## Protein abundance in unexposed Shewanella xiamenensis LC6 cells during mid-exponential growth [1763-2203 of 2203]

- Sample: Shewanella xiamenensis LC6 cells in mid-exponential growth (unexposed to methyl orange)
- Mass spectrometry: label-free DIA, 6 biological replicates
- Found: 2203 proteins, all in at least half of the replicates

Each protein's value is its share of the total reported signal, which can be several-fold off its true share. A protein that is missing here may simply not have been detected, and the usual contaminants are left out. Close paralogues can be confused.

| rank | gene or accession | share (ppm) | detected in |
| --- | --- | --- | --- |
| 1763 | PLJEAF_02850 | 8.3 | 6/6 |
| 1764 | rfbC | 8.3 | 5/6 |
| 1765 | eVE | 8.3 | 5/6 |
| 1766 | skfB | 8.3 | 5/6 |
| 1767 | hutD | 8.3 | 5/6 |
| 1768 | PLJEAF_04162 | 8.3 | 5/6 |
| 1769 | pstS | 8.3 | 5/6 |
| 1770 | pstA | 8.1 | 6/6 |
| 1771 | PLJEAF_02377 | 8.1 | 6/6 |
| 1772 | PLJEAF_03108 | 8.1 | 5/6 |
| 1773 | potE | 8.1 | 5/6 |
| 1774 | PLJEAF_04615 | 8 | 5/6 |
| 1775 | aTM1 | 8 | 5/6 |
| 1776 | PLJEAF_00148 | 8 | 5/6 |
| 1777 | PLJEAF_01674 | 7.9 | 6/6 |
| 1778 | PLJEAF_03051 | 7.9 | 5/6 |
| 1779 | rluA | 7.9 | 6/6 |
| 1780 | yjaG | 7.8 | 6/6 |
| 1781 | narP | 7.8 | 6/6 |
| 1782 | nudF | 7.8 | 5/6 |
| 1783 | PLJEAF_03551 | 7.7 | 3/6 |
| 1784 | PLJEAF_01428 | 7.6 | 6/6 |
| 1785 | PLJEAF_04303 | 7.6 | 5/6 |
| 1786 | PLJEAF_00046 | 7.6 | 5/6 |
| 1787 | pfaD | 7.6 | 5/6 |
| 1788 | PLJEAF_00321 | 7.6 | 6/6 |
| 1789 | PLJEAF_02445 | 7.5 | 5/6 |
| 1790 | tetR | 7.5 | 5/6 |
| 1791 | can | 7.5 | 5/6 |
| 1792 | nadK | 7.5 | 5/6 |
| 1793 | PLJEAF_03192 | 7.5 | 6/6 |
| 1794 | PLJEAF_02938 | 7.5 | 5/6 |
| 1795 | hypF | 7.4 | 5/6 |
| 1796 | hisF | 7.4 | 5/6 |
| 1797 | bamC | 7.4 | 6/6 |
| 1798 | salY | 7.3 | 5/6 |
| 1799 | serB | 7.3 | 5/6 |
| 1800 | traU | 7.3 | 3/6 |
| 1801 | PLJEAF_02566 | 7.3 | 6/6 |
| 1802 | dam | 7.3 | 6/6 |
| 1803 | atcB | 7.2 | 5/6 |
| 1804 | znuA | 7.2 | 6/6 |
| 1805 | PLJEAF_03047 | 7.2 | 6/6 |
| 1806 | fliI | 7.2 | 6/6 |
| 1807 | PLJEAF_01260 | 7.1 | 4/6 |
| 1808 | PLJEAF_01936 | 7.1 | 4/6 |
| 1809 | PLJEAF_02404 | 7.1 | 5/6 |
| 1810 | dauA | 7.1 | 5/6 |
| 1811 | PLJEAF_00952 | 7.1 | 5/6 |
| 1812 | PLJEAF_02401 | 7.1 | 6/6 |
| 1813 | aceB | 7.1 | 5/6 |
| 1814 | hemH | 7.1 | 6/6 |
| 1815 | PLJEAF_01108 | 7 | 4/6 |
| 1816 | cofD | 7 | 4/6 |
| 1817 | actP | 7 | 6/6 |
| 1818 | PLJEAF_02105 | 7 | 5/6 |
| 1819 | pyrE | 6.9 | 6/6 |
| 1820 | ilvG | 6.9 | 5/6 |
| 1821 | hypB | 6.9 | 6/6 |
| 1822 | dsbA | 6.9 | 6/6 |
| 1823 | matP | 6.8 | 5/6 |
| 1824 | PLJEAF_02948 | 6.8 | 6/6 |
| 1825 | lysR | 6.8 | 6/6 |
| 1826 | gtfA | 6.7 | 3/6 |
| 1827 | fliJ | 6.7 | 5/6 |
| 1828 | cyaY | 6.7 | 5/6 |
| 1829 | PLJEAF_01486 | 6.7 | 5/6 |
| 1830 | pdsR | 6.7 | 6/6 |
| 1831 | flgI | 6.7 | 6/6 |
| 1832 | PLJEAF_01207 | 6.6 | 5/6 |
| 1833 | fcbT1 | 6.6 | 5/6 |
| 1834 | yfbR | 6.6 | 6/6 |
| 1835 | dsbD | 6.6 | 5/6 |
| 1836 | PLJEAF_04223 | 6.5 | 6/6 |
| 1837 | PLJEAF_03216 | 6.5 | 5/6 |
| 1838 | PLJEAF_00896 | 6.5 | 6/6 |
| 1839 | PLJEAF_01787 | 6.4 | 6/6 |
| 1840 | hutZ | 6.4 | 5/6 |
| 1841 | ycfL | 6.4 | 6/6 |
| 1842 | PLJEAF_03914 | 6.4 | 4/6 |
| 1843 | stbA | 6.4 | 6/6 |
| 1844 | pomB | 6.4 | 5/6 |
| 1845 | PLJEAF_01703 | 6.3 | 5/6 |
| 1846 | rsmD | 6.3 | 6/6 |
| 1847 | PLJEAF_04317 | 6.3 | 5/6 |
| 1848 | PLJEAF_05094 | 6.3 | 5/6 |
| 1849 | PLJEAF_02622 | 6.3 | 4/6 |
| 1850 | cdaR | 6.3 | 6/6 |
| 1851 | ccoG | 6.2 | 6/6 |
| 1852 | PLJEAF_00100 | 6.2 | 5/6 |
| 1853 | rpoH | 6.1 | 5/6 |
| 1854 | natA | 6.1 | 5/6 |
| 1855 | PLJEAF_00166 | 6 | 5/6 |
| 1856 | tagB | 6 | 5/6 |
| 1857 | PLJEAF_05107 | 6 | 4/6 |
| 1858 | plsC | 6 | 6/6 |
| 1859 | PLJEAF_01026 | 5.9 | 6/6 |
| 1860 | phrB | 5.9 | 5/6 |
| 1861 | pdsS | 5.9 | 4/6 |
| 1862 | PLJEAF_03480 | 5.9 | 4/6 |
| 1863 | PLJEAF_05045 | 5.9 | 5/6 |
| 1864 | fkpB | 5.8 | 5/6 |
| 1865 | eAL | 5.7 | 5/6 |
| 1866 | cnoX | 5.7 | 6/6 |
| 1867 | traF | 5.6 | 5/6 |
| 1868 | silB | 5.6 | 5/6 |
| 1869 | blaOXA-252 | 5.6 | 5/6 |
| 1870 | glsB | 5.6 | 6/6 |
| 1871 | PLJEAF_04003 | 5.6 | 4/6 |
| 1872 | PLJEAF_01616 | 5.6 | 5/6 |
| 1873 | PLJEAF_03576 | 5.5 | 5/6 |
| 1874 | lolA | 5.5 | 5/6 |
| 1875 | PLJEAF_03167 | 5.5 | 5/6 |
| 1876 | dacB | 5.5 | 6/6 |
| 1877 | fbpA | 5.5 | 5/6 |
| 1878 | PLJEAF_04590 | 5.4 | 5/6 |
| 1879 | pabC | 5.4 | 5/6 |
| 1880 | PLJEAF_05179 | 5.4 | 3/6 |
| 1881 | PLJEAF_00993 | 5.4 | 5/6 |
| 1882 | PLJEAF_04474 | 5.4 | 4/6 |
| 1883 | PLJEAF_02883 | 5.4 | 5/6 |
| 1884 | PLJEAF_03101 | 5.2 | 5/6 |
| 1885 | yecA | 5.2 | 6/6 |
| 1886 | bioC | 5.2 | 5/6 |
| 1887 | rsmJ | 5.2 | 5/6 |
| 1888 | leuD | 5.2 | 5/6 |
| 1889 | rsmF | 5.1 | 6/6 |
| 1890 | phoR | 5.1 | 5/6 |
| 1891 | PLJEAF_03324 | 5.1 | 5/6 |
| 1892 | PLJEAF_01759 | 5.1 | 4/6 |
| 1893 | mltF | 5 | 5/6 |
| 1894 | PLJEAF_01536 | 5 | 5/6 |
| 1895 | PLJEAF_04650 | 5 | 6/6 |
| 1896 | PLJEAF_02548 | 5 | 5/6 |
| 1897 | PLJEAF_00657 | 5 | 6/6 |
| 1898 | piuC | 4.9 | 5/6 |
| 1899 | yrfG | 4.9 | 5/6 |
| 1900 | PLJEAF_04311 | 4.8 | 5/6 |
| 1901 | PLJEAF_01509 | 4.7 | 5/6 |
| 1902 | dsrC | 4.7 | 5/6 |
| 1903 | PLJEAF_02789 | 4.6 | 4/6 |
| 1904 | sixA | 4.6 | 5/6 |
| 1905 | macC | 4.6 | 4/6 |
| 1906 | PLJEAF_02169 | 4.6 | 5/6 |
| 1907 | PLJEAF_01372 | 4.6 | 5/6 |
| 1908 | sctG | 4.6 | 5/6 |
| 1909 | sUL1 | 4.5 | 5/6 |
| 1910 | sbcD | 4.5 | 6/6 |
| 1911 | gltP | 4.5 | 5/6 |
| 1912 | ccoH | 4.5 | 5/6 |
| 1913 | algH | 4.5 | 5/6 |
| 1914 | pilQ | 4.5 | 4/6 |
| 1915 | fliL | 4.5 | 5/6 |
| 1916 | PLJEAF_03558 | 4.4 | 3/6 |
| 1917 | traN | 4.4 | 5/6 |
| 1918 | PLJEAF_03140 | 4.4 | 6/6 |
| 1919 | PLJEAF_03757 | 4.4 | 3/6 |
| 1920 | PLJEAF_01640 | 4.4 | 5/6 |
| 1921 | PLJEAF_01091 | 4.4 | 5/6 |
| 1922 | nCS2 | 4.4 | 3/6 |
| 1923 | PLJEAF_00677 | 4.3 | 5/6 |
| 1924 | ygjP | 4.3 | 4/6 |
| 1925 | PLJEAF_01814 | 4.3 | 4/6 |
| 1926 | PLJEAF_05164 | 4.3 | 5/6 |
| 1927 | ygfB | 4.3 | 5/6 |
| 1928 | repB | 4.3 | 5/6 |
| 1929 | PLJEAF_03723 | 4.3 | 5/6 |
| 1930 | pcm | 4.2 | 5/6 |
| 1931 | thiC | 4.2 | 4/6 |
| 1932 | rseA | 4.2 | 5/6 |
| 1933 | PLJEAF_01049 | 4.1 | 5/6 |
| 1934 | PLJEAF_00162 | 4.1 | 4/6 |
| 1935 | PLJEAF_01544 | 4.1 | 4/6 |
| 1936 | PLJEAF_02119 | 4.1 | 3/6 |
| 1937 | ybgA | 4.1 | 6/6 |
| 1938 | PLJEAF_00399 | 4 | 6/6 |
| 1939 | mazG | 4 | 5/6 |
| 1940 | cydB | 4 | 5/6 |
| 1941 | PLJEAF_00978 | 3.9 | 6/6 |
| 1942 | sprT | 3.9 | 5/6 |
| 1943 | spoVK | 3.9 | 5/6 |
| 1944 | PLJEAF_02304 | 3.9 | 3/6 |
| 1945 | tusB | 3.9 | 4/6 |
| 1946 | PLJEAF_00096 | 3.9 | 5/6 |
| 1947 | PLJEAF_02524 | 3.9 | 4/6 |
| 1948 | sPS1 | 3.8 | 5/6 |
| 1949 | cobO | 3.8 | 6/6 |
| 1950 | PLJEAF_03541 | 3.8 | 5/6 |
| 1951 | pilD | 3.8 | 4/6 |
| 1952 | PLJEAF_01569 | 3.8 | 4/6 |
| 1953 | PLJEAF_02226 | 3.8 | 4/6 |
| 1954 | PLJEAF_01407 | 3.7 | 3/6 |
| 1955 | nagD | 3.7 | 5/6 |
| 1956 | PLJEAF_01681 | 3.7 | 3/6 |
| 1957 | yegP | 3.7 | 5/6 |
| 1958 | mobH | 3.6 | 5/6 |
| 1959 | recR | 3.6 | 6/6 |
| 1960 | PLJEAF_02408 | 3.6 | 3/6 |
| 1961 | PLJEAF_00995 | 3.6 | 5/6 |
| 1962 | yebG | 3.5 | 6/6 |
| 1963 | tamB | 3.5 | 3/6 |
| 1964 | cheX | 3.5 | 4/6 |
| 1965 | PLJEAF_04140 | 3.5 | 5/6 |
| 1966 | PLJEAF_01712 | 3.5 | 5/6 |
| 1967 | lysX | 3.5 | 5/6 |
| 1968 | PLJEAF_05096 | 3.5 | 5/6 |
| 1969 | pepQ | 3.4 | 4/6 |
| 1970 | fliB | 3.4 | 5/6 |
| 1971 | czcD | 3.3 | 5/6 |
| 1972 | PLJEAF_02861 | 3.3 | 5/6 |
| 1973 | rsmG | 3.3 | 3/6 |
| 1974 | PLJEAF_02492 | 3.3 | 4/6 |
| 1975 | PLJEAF_05059 | 3.3 | 5/6 |
| 1976 | PLJEAF_05064 | 3.3 | 3/6 |
| 1977 | pbpG | 3.2 | 5/6 |
| 1978 | plsX | 3.2 | 5/6 |
| 1979 | PLJEAF_02569 | 3.2 | 4/6 |
| 1980 | PLJEAF_01117 | 3.2 | 5/6 |
| 1981 | lemA | 3.2 | 5/6 |
| 1982 | PLJEAF_03913 | 3.2 | 5/6 |
| 1983 | PLJEAF_03765 | 3.2 | 3/6 |
| 1984 | PLJEAF_02780 | 3.2 | 3/6 |
| 1985 | cobQ | 3.2 | 5/6 |
| 1986 | hfq | 3.1 | 5/6 |
| 1987 | lptM | 3.1 | 6/6 |
| 1988 | PLJEAF_00133 | 3.1 | 5/6 |
| 1989 | ilvM | 3.1 | 3/6 |
| 1990 | prmC | 3.1 | 6/6 |
| 1991 | gltB2 | 3 | 6/6 |
| 1992 | pilZ | 3 | 5/6 |
| 1993 | mshK | 3 | 4/6 |
| 1994 | PLJEAF_05090 | 3 | 5/6 |
| 1995 | PLJEAF_03885 | 3 | 4/6 |
| 1996 | PLJEAF_01490 | 3 | 5/6 |
| 1997 | yigB | 3 | 6/6 |
| 1998 | PLJEAF_00109 | 2.9 | 5/6 |
| 1999 | nifX | 2.9 | 6/6 |
| 2000 | cDC14 | 2.9 | 4/6 |
| 2001 | yjjG | 2.9 | 4/6 |
| 2002 | PLJEAF_05175 | 2.8 | 5/6 |
| 2003 | ispF | 2.8 | 5/6 |
| 2004 | mntA | 2.8 | 5/6 |
| 2005 | rppH | 2.8 | 4/6 |
| 2006 | hAMP | 2.8 | 5/6 |
| 2007 | PLJEAF_00570 | 2.8 | 3/6 |
| 2008 | PLJEAF_03365 | 2.8 | 5/6 |
| 2009 | PLJEAF_03943 | 2.8 | 6/6 |
| 2010 | PLJEAF_01560 | 2.8 | 5/6 |
| 2011 | narQ | 2.7 | 6/6 |
| 2012 | thiG | 2.6 | 5/6 |
| 2013 | entB1 | 2.6 | 3/6 |
| 2014 | argF | 2.6 | 4/6 |
| 2015 | PLJEAF_02477 | 2.6 | 4/6 |
| 2016 | pncB | 2.6 | 5/6 |
| 2017 | nnrS | 2.6 | 5/6 |
| 2018 | smg | 2.6 | 3/6 |
| 2019 | PLJEAF_00898 | 2.6 | 6/6 |
| 2020 | PLJEAF_01154 | 2.6 | 3/6 |
| 2021 | PLJEAF_02262 | 2.5 | 5/6 |
| 2022 | argA | 2.5 | 6/6 |
| 2023 | PLJEAF_00317 | 2.5 | 6/6 |
| 2024 | PLJEAF_03695 | 2.5 | 4/6 |
| 2025 | tsaA | 2.5 | 5/6 |
| 2026 | coxL | 2.4 | 5/6 |
| 2027 | araJ | 2.4 | 5/6 |
| 2028 | PLJEAF_03644 | 2.4 | 5/6 |
| 2029 | hslR | 2.4 | 4/6 |
| 2030 | PLJEAF_01114 | 2.4 | 3/6 |
| 2031 | hisC | 2.4 | 5/6 |
| 2032 | phsA | 2.4 | 3/6 |
| 2033 | hicB | 2.4 | 4/6 |
| 2034 | speE | 2.3 | 5/6 |
| 2035 | bioD | 2.3 | 3/6 |
| 2036 | PLJEAF_04006 | 2.3 | 4/6 |
| 2037 | cutS | 2.3 | 4/6 |
| 2038 | mdlB | 2.3 | 6/6 |
| 2039 | exeS | 2.3 | 4/6 |
| 2040 | zapD | 2.3 | 4/6 |
| 2041 | PLJEAF_05041 | 2.2 | 4/6 |
| 2042 | PLJEAF_02479 | 2.2 | 5/6 |
| 2043 | holB | 2.2 | 3/6 |
| 2044 | coaD | 2.2 | 5/6 |
| 2045 | PLJEAF_04261 | 2.1 | 5/6 |
| 2046 | torT | 2.1 | 4/6 |
| 2047 | cadR | 2.1 | 5/6 |
| 2048 | PLJEAF_03340 | 2.1 | 5/6 |
| 2049 | PLJEAF_03656 | 2.1 | 5/6 |
| 2050 | PLJEAF_04014 | 2.1 | 5/6 |
| 2051 | PLJEAF_01294 | 2 | 4/6 |
| 2052 | lytS | 2 | 4/6 |
| 2053 | nhaB | 2 | 6/6 |
| 2054 | fbpC | 2 | 4/6 |
| 2055 | PLJEAF_00491 | 2 | 4/6 |
| 2056 | nth | 2 | 6/6 |
| 2057 | PLJEAF_01512 | 2 | 5/6 |
| 2058 | flgG | 2 | 5/6 |
| 2059 | holA | 2 | 3/6 |
| 2060 | hisH | 2 | 5/6 |
| 2061 | PLJEAF_03858 | 2 | 5/6 |
| 2062 | pitA | 1.9 | 6/6 |
| 2063 | PLJEAF_05180 | 1.9 | 3/6 |
| 2064 | PLJEAF_05062 | 1.9 | 5/6 |
| 2065 | PLJEAF_03446 | 1.9 | 4/6 |
| 2066 | PLJEAF_04313 | 1.9 | 4/6 |
| 2067 | PLJEAF_04004 | 1.9 | 5/6 |
| 2068 | fixJ | 1.9 | 5/6 |
| 2069 | polC | 1.9 | 5/6 |
| 2070 | ric | 1.8 | 4/6 |
| 2071 | PLJEAF_05089 | 1.8 | 3/6 |
| 2072 | rIO2 | 1.7 | 4/6 |
| 2073 | PLJEAF_00406 | 1.7 | 3/6 |
| 2074 | PLJEAF_03483 | 1.7 | 6/6 |
| 2075 | fTR1 | 1.7 | 5/6 |
| 2076 | PLJEAF_02407 | 1.7 | 3/6 |
| 2077 | truA | 1.7 | 5/6 |
| 2078 | PLJEAF_03959 | 1.7 | 5/6 |
| 2079 | PLJEAF_01818 | 1.7 | 3/6 |
| 2080 | yrdD | 1.7 | 5/6 |
| 2081 | PLJEAF_01001 | 1.6 | 4/6 |
| 2082 | PLJEAF_01845 | 1.6 | 6/6 |
| 2083 | rnhA | 1.6 | 5/6 |
| 2084 | PLJEAF_04168 | 1.6 | 3/6 |
| 2085 | padR | 1.6 | 5/6 |
| 2086 | yhcF | 1.6 | 5/6 |
| 2087 | PLJEAF_03520 | 1.6 | 4/6 |
| 2088 | PLJEAF_03819 | 1.6 | 5/6 |
| 2089 | PLJEAF_03208 | 1.6 | 5/6 |
| 2090 | PLJEAF_03049 | 1.5 | 4/6 |
| 2091 | lolB | 1.5 | 4/6 |
| 2092 | ptsH | 1.5 | 3/6 |
| 2093 | metA | 1.5 | 3/6 |
| 2094 | PLJEAF_00398 | 1.5 | 5/6 |
| 2095 | murB | 1.5 | 6/6 |
| 2096 | rimL | 1.5 | 3/6 |
| 2097 | PLJEAF_04349 | 1.5 | 3/6 |
| 2098 | hcp | 1.4 | 5/6 |
| 2099 | PLJEAF_00615 | 1.4 | 4/6 |
| 2100 | PLJEAF_02144 | 1.4 | 5/6 |
| 2101 | cirA | 1.4 | 3/6 |
| 2102 | pfaB | 1.4 | 5/6 |
| 2103 | PLJEAF_04338 | 1.4 | 5/6 |
| 2104 | PLJEAF_02296 | 1.4 | 4/6 |
| 2105 | PLJEAF_01853 | 1.3 | 5/6 |
| 2106 | PLJEAF_04499 | 1.3 | 4/6 |
| 2107 | cydC | 1.3 | 4/6 |
| 2108 | PLJEAF_03732 | 1.3 | 4/6 |
| 2109 | rnt | 1.3 | 5/6 |
| 2110 | rhlP | 1.3 | 3/6 |
| 2111 | accB | 1.3 | 4/6 |
| 2112 | PLJEAF_04518 | 1.3 | 5/6 |
| 2113 | cydD | 1.2 | 3/6 |
| 2114 | ydbH | 1.2 | 3/6 |
| 2115 | PLJEAF_04197 | 1.2 | 5/6 |
| 2116 | PLJEAF_02348 | 1.2 | 5/6 |
| 2117 | PLJEAF_00733 | 1.2 | 4/6 |
| 2118 | etrA | 1.2 | 5/6 |
| 2119 | PLJEAF_02455 | 1.2 | 3/6 |
| 2120 | PLJEAF_04249 | 1.1 | 6/6 |
| 2121 | PLJEAF_01914 | 1.1 | 4/6 |
| 2122 | flgC | 1.1 | 4/6 |
| 2123 | PLJEAF_00876 | 1.1 | 5/6 |
| 2124 | dsrE | 1.1 | 4/6 |
| 2125 | flgH | 1.1 | 5/6 |
| 2126 | xerC | 1.1 | 4/6 |
| 2127 | PLJEAF_00710 | 1.1 | 3/6 |
| 2128 | hypA | 1 | 4/6 |
| 2129 | araA | 1 | 5/6 |
| 2130 | PLJEAF_00385 | 0.98 | 4/6 |
| 2131 | PLJEAF_02810 | 0.98 | 5/6 |
| 2132 | PLJEAF_02798 | 0.95 | 3/6 |
| 2133 | PLJEAF_00744 | 0.95 | 4/6 |
| 2134 | PLJEAF_02591 | 0.93 | 5/6 |
| 2135 | smrB | 0.92 | 4/6 |
| 2136 | purU | 0.91 | 3/6 |
| 2137 | PLJEAF_00618 | 0.91 | 4/6 |
| 2138 | PLJEAF_04312 | 0.89 | 4/6 |
| 2139 | PLJEAF_04215 | 0.89 | 5/6 |
| 2140 | hisIE | 0.87 | 4/6 |
| 2141 | rlmF | 0.86 | 5/6 |
| 2142 | PLJEAF_00749 | 0.85 | 4/6 |
| 2143 | opgE | 0.84 | 4/6 |
| 2144 | PLJEAF_01126 | 0.83 | 4/6 |
| 2145 | PLJEAF_04116 | 0.83 | 3/6 |
| 2146 | gspO | 0.82 | 4/6 |
| 2147 | yncB | 0.8 | 5/6 |
| 2148 | PLJEAF_00911 | 0.79 | 5/6 |
| 2149 | PLJEAF_00439 | 0.78 | 4/6 |
| 2150 | ycbK | 0.77 | 3/6 |
| 2151 | truC | 0.77 | 3/6 |
| 2152 | ybgC | 0.77 | 3/6 |
| 2153 | PLJEAF_01639 | 0.74 | 4/6 |
| 2154 | yeaH | 0.73 | 3/6 |
| 2155 | ytfQ | 0.72 | 3/6 |
| 2156 | bfe | 0.7 | 3/6 |
| 2157 | PLJEAF_00736 | 0.69 | 5/6 |
| 2158 | yjhB | 0.69 | 4/6 |
| 2159 | PLJEAF_01647 | 0.68 | 3/6 |
| 2160 | lnt | 0.67 | 4/6 |
| 2161 | yciA | 0.65 | 3/6 |
| 2162 | PLJEAF_04001 | 0.65 | 3/6 |
| 2163 | coaA | 0.65 | 5/6 |
| 2164 | yggT | 0.62 | 3/6 |
| 2165 | nrdG | 0.62 | 4/6 |
| 2166 | arnT | 0.6 | 4/6 |
| 2167 | ytcD | 0.55 | 3/6 |
| 2168 | PLJEAF_02487 | 0.54 | 3/6 |
| 2169 | PLJEAF_01701 | 0.54 | 3/6 |
| 2170 | PLJEAF_00393 | 0.54 | 3/6 |
| 2171 | PLJEAF_00532 | 0.52 | 4/6 |
| 2172 | pulM | 0.52 | 3/6 |
| 2173 | PLJEAF_04534 | 0.51 | 3/6 |
| 2174 | PLJEAF_03524 | 0.5 | 4/6 |
| 2175 | PLJEAF_03363 | 0.49 | 4/6 |
| 2176 | PLJEAF_05166 | 0.45 | 4/6 |
| 2177 | PLJEAF_00649 | 0.44 | 5/6 |
| 2178 | mnmC | 0.44 | 3/6 |
| 2179 | PLJEAF_00420 | 0.43 | 4/6 |
| 2180 | PLJEAF_00059 | 0.42 | 5/6 |
| 2181 | PLJEAF_03334 | 0.42 | 4/6 |
| 2182 | bioH | 0.41 | 3/6 |
| 2183 | PLJEAF_00061 | 0.37 | 4/6 |
| 2184 | tim44 | 0.36 | 4/6 |
| 2185 | yacL | 0.35 | 3/6 |
| 2186 | mutT | 0.34 | 3/6 |
| 2187 | PLJEAF_02402 | 0.34 | 3/6 |
| 2188 | secG | 0.33 | 4/6 |
| 2189 | folM | 0.33 | 3/6 |
| 2190 | PLJEAF_01662 | 0.31 | 4/6 |
| 2191 | PLJEAF_00461 | 0.3 | 3/6 |
| 2192 | PLJEAF_00375 | 0.28 | 3/6 |
| 2193 | mscL | 0.23 | 3/6 |
| 2194 | PLJEAF_03658 | 0.22 | 3/6 |
| 2195 | PLJEAF_01789 | 0.2 | 3/6 |
| 2196 | PLJEAF_05049 | 0.2 | 4/6 |
| 2197 | PLJEAF_01228 | 0.2 | 5/6 |
| 2198 | PLJEAF_01894 | 0.2 | 4/6 |
| 2199 | PLJEAF_00069 | 0.18 | 3/6 |
| 2200 | PLJEAF_01175 | 0.17 | 3/6 |
| 2201 | PLJEAF_03764 | 0.13 | 3/6 |
| 2202 | yeaD | 0.12 | 3/6 |
| 2203 | PLJEAF_02742 | 0.089 | 3/6 |